**ALN, Probable allantoinase, Oryza sativa [B9FDB8]**

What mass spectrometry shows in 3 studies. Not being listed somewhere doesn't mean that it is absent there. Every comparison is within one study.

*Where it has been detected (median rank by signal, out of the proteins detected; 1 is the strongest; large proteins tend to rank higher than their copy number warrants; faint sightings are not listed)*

- leaf: no. 2300 of 4500 (2 studies, 1500 to 3200)
- shoot: no. 2700 of 4300 (1 study)
- shoot (Oryza sativa with Rhizoctonia solani): no. 2800 of 4300 (1 study)